## Homo sapiens MEAF6 – Chromatin modification-related protein MEAF6 (entries 1 to 166 of 333)

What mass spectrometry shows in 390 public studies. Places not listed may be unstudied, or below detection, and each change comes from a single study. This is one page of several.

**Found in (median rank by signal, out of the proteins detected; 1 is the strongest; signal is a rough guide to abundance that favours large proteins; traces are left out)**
  Merkel cell carcinoma xenograft tumor (Homo sapiens with Mus musculus) [no. 1500 of 11000 (1 study)]
  neurons [no. 1400 of 5800 (1 study)]
  hESC-derived organoids [no. 1800 of 7200 (1 study)]
  double-positive cells [no. 1700 of 5800 (1 study)]
  KYSE-270 cells [no. 2100 of 8300 (1 study)]
  pancreatic cancer cells [no. 1800 of 5900 (2 studies, 1600 to 2100)]
  BeWo b30 cells [no. 1600 of 4000 (1 study)]
  Flp-In T-REx 293 cells [no. 2300 of 8300 (1 study)]
  bone marrow stromal stem cells [no. 1500 of 3700 (1 study)]
  neural progenitor cells [no. 2300 of 7300 (3 studies, 2100 to 5300)]
  JJN-3 cells [no. 2600 of 8400 (1 study)]
  lymphoma cell lines [no. 2700 of 9100 (1 study)]
  TIG-3 cells [no. 2400 of 6700 (1 study)]
  stem cell-derived cerebral organoids [no. 2200 of 5600 (1 study)]
  MFM223 and MDA-MB-231 cells [no. 2500 of 6900 (1 study)]
  ovarian tumor [no. 2800 of 8900 (1 study)]
  LNCaP AI cells [no. 2500 of 6700 (1 study)]
  SW620 cells [no. 2500 of 6800 (3 studies, 2500 to 3500)]
  KM12SM cells [no. 2500 of 6700 (1 study)]
  A2780 cells [no. 2700 of 7300 (1 study)]
  H460 cells [no. 2500 of 6500 (1 study)]
  CD4+ T cells [no. 2800 of 7700 (2 studies, 1800 to 3800)]
  CD4+CCR6+ T cells [no. 2200 of 5000 (1 study)]
  SU.86.86 cells [no. 2800 of 7900 (1 study)]
  kidney organoids [no. 2100 of 4200 (1 study)]
  tonsil [no. 2300 of 5000 (1 study)]
  lung adenocarcinoma cells [no. 2800 of 7100 (2 studies, 1900 to 3700)]
  RMG-1 cells [no. 1700 of 2500 (1 study)]
  KM12C cells [no. 2700 of 6800 (1 study)]
  TT cells [no. 3000 of 8100 (1 study)]
  mobilized peripheral blood CD34+ cells [no. 3000 of 8300 (1 study)]
  BE(2)-C cells [no. 2900 of 7400 (1 study)]
  N/TERT-1 keratinocytes [no. 2800 of 6900 (1 study)]
  HK-2 cells (Homo sapiens with Severe acute respiratory syndrome coronavirus 2) [no. 2200 of 4300 (1 study)]
  NCI-H929 cells [no. 3100 of 8500 (1 study)]
  22Rv1 cells [no. 2700 of 6700 (3 studies, 2500 to 4500)]
  AMO-1 cells [no. 1700 of 2600 (1 study)]
  HEK293 cells [no. 2900 of 7100 (26 studies, middle half 2100 to 4000)]
  COR-L24 cells [no. 3200 of 8500 (1 study)]
  AML blasts [no. 2600 of 5800 (2 studies, 1900 to 3400)]
  QBI-293 cells [no. 2900 of 7000 (1 study)]
  KM12L4a cells [no. 2600 of 5600 (1 study)]
  HFFF-TERT fibroblasts (Homo sapiens with human cytomegalovirus) [no. 2700 of 5800 (1 study)]
  HAP1 cells [no. 3000 of 7200 (7 studies, 2700 to 5100)]
  cortical plate [no. 1800 of 2600 (1 study)]
  mesenchymal stem cells [no. 3000 of 6800 (1 study)]
  MAST109 cells [no. 3400 of 8700 (1 study)]
  medulloblastoma tumor [no. 3300 of 8300 (1 study)]
  SW480 cells [no. 3200 of 7400 (6 studies, 2000 to 4800)]
  SH-SY5Y cells [no. 3200 of 7500 (11 studies, middle half 2500 to 4500)]
  Jurkat cells [no. 3100 of 6700 (10 studies, middle half 2100 to 3600)]
  cancer cell lines [no. 3200 of 7300 (1 study)]
  SUM159PT cells [no. 3000 of 6400 (1 study)]
  pancreas [no. 3000 of 6200 (1 study)]
  transplanted colon organoids [no. 2600 of 4700 (1 study)]
  HK-2 cells [no. 2600 of 4600 (2 studies, 2300 to 2800)]
  K562 cells [no. 3200 of 7100 (11 studies, middle half 2500 to 3600)]
  gastric cancer cell lines [no. 3300 of 7500 (1 study)]
  HepG2 cells [no. 3400 of 7900 (10 studies, middle half 2400 to 3900)]
  Mast97 cells [no. 3600 of 8700 (1 study)]
  pancreatic duct-like organoids [no. 2800 of 5200 (2 studies, 2100 to 3400)]
  Ishikawa cells [no. 3200 of 6800 (1 study)]
  entorhinal cortex [no. 2700 of 4800 (1 study)]
  DAOY cells [no. 3300 of 7000 (1 study)]
  SK-MEL-2 cells [no. 3200 of 6600 (1 study)]
  EA.hy926 cells [no. 3500 of 7900 (2 studies, 2400 to 4500)]
  T cells [no. 2800 of 5100 (3 studies, 2600 to 2800)]
  OMM2.3 cells [no. 2300 of 3300 (1 study)]
  colon organoids [no. 3400 of 7500 (1 study)]
  skin tumor [no. 3200 of 6500 (1 study)]
  MCF-7 cells [no. 3300 of 6900 (15 studies, middle half 2800 to 3700)]
  iPSC-derived neurons [no. 3400 of 7500 (4 studies, 2600 to 4500)]
  1321N1 cells [no. 4200 of 11000 (1 study)]
  kidney [no. 3200 of 6400 (1 study)]
  proximal tubular epithelial cells [no. 3200 of 6400 (1 study)]
  A431 cells [no. 3600 of 8000 (2 studies, 3000 to 4200)]
  Burkitt lymphoma tumor [no. 2800 of 4900 (1 study)]
  neural stem cells [no. 3700 of 8400 (2 studies, 3000 to 4500)]
  MOLT-4 cells [no. 3000 of 5600 (2 studies, 2700 to 3400)]
  SK-MEL-147 cells [no. 3600 of 8000 (1 study)]
  medulloblastoma [no. 3600 of 7700 (2 studies, 3300 to 3900)]
  U1 cells (Homo sapiens with Human immunodeficiency virus 1) [no. 3300 of 6400 (1 study)]
  leukemic stem/progenitor cells [no. 3600 of 7800 (1 study)]
  exocrine pancreas parenchyma [no. 3200 of 5900 (1 study)]
  MD55A3 cells [no. 3600 of 7700 (1 study)]
  AML cells [no. 3200 of 6000 (3 studies, 2300 to 3400)]
  NT2-D1 cells [no. 2900 of 5000 (1 study)]
  U937 cells [no. 3100 of 5700 (4 studies, 2400 to 4200)]
  A549 cells [no. 3600 of 7300 (7 studies, 2700 to 5700)]
  BT-474 cells [no. 3700 of 8000 (2 studies, 3500 to 3900)]
  MIA PaCa-2 cells [no. 3400 of 6400 (4 studies, 2900 to 4000)]
  HUVEC [no. 3900 of 8500 (3 studies, 3800 to 4500)]
  C-28/I2 cells [no. 2600 of 3800 (1 study)]
  THP-1 cells [no. 3300 of 6200 (6 studies, 2200 to 4400)]
  induced pluripotent stem cells [no. 3700 of 7800 (10 studies, middle half 2900 to 4200)]
  neuroblastoma cells [no. 2600 of 3800 (1 study)]
  LPS141 cells [no. 3500 of 6600 (1 study)]
  BT-549 cells [no. 3600 of 7000 (1 study)]
  KCNR cells [no. 4000 of 8700 (1 study)]
  SW1463 cells [no. 3900 of 8600 (1 study)]
  dermal microvascular endothelial cells [no. 3500 of 6700 (2 studies, 2700 to 4200)]
  Caco-2 cells [no. 3600 of 7100 (2 studies, 3000 to 4200)]
  BLM cells [no. 3700 of 7700 (1 study)]
  HEK293T cells [no. 3600 of 7100 (19 studies, middle half 3200 to 3900)]
  HMC3 cells [no. 3900 of 8100 (2 studies, 2100 to 5700)]
  U2OS cells [no. 3700 of 7400 (7 studies, 2100 to 4600)]
  RC-K8 cells [no. 3800 of 7800 (1 study)]
  vertebra [no. 3300 of 5700 (1 study)]
  Calu-3 cells [no. 3800 of 7400 (2 studies, 3700 to 3800)]
  MEG-01 cells [no. 3700 of 7400 (1 study)]
  colorectal tumor [no. 4000 of 8000 (2 studies, 3800 to 4200)]
  fibroblasts (Homo sapiens with Human betaherpesvirus 5) [no. 3700 of 6900 (1 study)]
  293T cells [no. 3900 of 7600 (1 study)]
  SK-N-BE(2) cells [no. 3700 of 6800 (2 studies)]
  cerebral organoids [no. 3800 of 7200 (4 studies, 2900 to 5000)]
  Huh7 cells (Homo sapiens with Severe acute respiratory syndrome coronavirus 2) [no. 3900 of 7600 (1 study)]
  293T cells (Homo sapiens with Severe acute respiratory syndrome coronavirus 2) [no. 3900 of 7600 (1 study)]
  fibroblasts [no. 3800 of 7200 (2 studies, 3200 to 4400)]
  T47D cells [no. 3700 of 6900 (1 study)]
  MDA-MB-231 cells [no. 4100 of 8200 (6 studies, 1600 to 6400)]
  trophectoderm-like cells [no. 4200 of 8600 (1 study)]
  Huh7 xenograft tumor (Homo sapiens with Mus musculus) [no. 3000 of 4400 (1 study)]
  prostate cancer cells [no. 4400 of 9600 (1 study)]
  pancreatic stroma [no. 3300 of 5300 (1 study)]
  A375 cells [no. 3700 of 6800 (7 studies, 2800 to 5500)]
  DLD-1 cells [no. 4300 of 8900 (3 studies, 4200 to 5400)]
  osteosarcoma cells [no. 3800 of 7100 (1 study)]
  OCI-AML3 cells [no. 3000 of 4300 (1 study)]
  iPSC-derived cardioids [no. 3100 of 4600 (1 study)]
  HT-29 cells [no. 4100 of 8300 (4 studies, 3700 to 4600)]
  breast [no. 3500 of 5900 (1 study)]
  143B cells [no. 3100 of 4500 (1 study)]
  embryoid bodies [no. 3900 of 7200 (1 study)]
  MCF10A cells [no. 3900 of 7300 (4 studies, 2500 to 5000)]
  MM.1S cells [no. 3800 of 6900 (4 studies, 3200 to 4900)]
  H441 cells [no. 4000 of 7600 (3 studies, 1900 to 4100)]
  Huh7 cells [no. 4000 of 7600 (7 studies, 2200 to 6200)]
  kidney endothelial cells [no. 4200 of 8500 (1 study)]
  giant cell tumor of bone cells [no. 3900 of 7000 (1 study)]
  peripheral blood mononuclear cells [no. 3600 of 6300 (3 studies, 2800 to 3800)]
  microglia [no. 3900 of 7200 (1 study)]
  NCI-H2030 cells [no. 4100 of 7900 (1 study)]
  induced neurons [no. 4100 of 7600 (3 studies, 2800 to 6500)]
  OPM-2 cells [no. 4200 of 8100 (1 study)]
  monocyte-derived macrophages [no. 3700 of 6300 (2 studies, 3700 to 3800)]
  EBC-1 cells [no. 4000 of 7100 (1 study)]
  brain endothelial cells [no. 4300 of 8500 (1 study)]
  LGG275 astrocytoma cells [no. 3400 of 5300 (1 study)]
  metastatic pancreatic ductal adenocarcinoma tumor [no. 3900 of 7000 (1 study)]
  Ramos cells [no. 3800 of 6600 (1 study)]
  MV4-11 cells [no. 4100 of 7400 (3 studies, 2800 to 4500)]
  NCI-H1975 cells [no. 4200 of 7900 (1 study)]
  GP2d cells [no. 3800 of 6200 (1 study)]
  T-REx-293 cells [no. 4000 of 7100 (2 studies, 3600 to 4500)]
  jejunal enterocytes [no. 3800 of 6200 (1 study)]
  iPSC-derived macrophages [no. 4600 of 9100 (1 study)]
  embryonic stem cells [no. 4100 of 7200 (5 studies, 1600 to 5000)]
  lentoid bodies [no. 4500 of 8700 (1 study)]
  VL-17A cells [no. 3800 of 6100 (1 study)]
  T-ALL cells [no. 4200 of 7500 (1 study)]
  HT-1080 cells [no. 4500 of 8500 (2 studies, 4200 to 4700)]
  Caco-2 cells (Homo sapiens with Severe acute respiratory syndrome coronavirus 2) [no. 4200 of 7400 (1 study)]
  Calu-3 cells (Homo sapiens with Severe acute respiratory syndrome coronavirus 2) [no. 4200 of 7400 (3 studies, 3700 to 4500)]
  MelJuSo cells [no. 4000 of 6700 (1 study)]
  MDA-MB-468 cells [no. 4600 of 8800 (2 studies, 4200 to 5000)]
  iPSC-derived astrocytes [no. 3600 of 5200 (1 study)]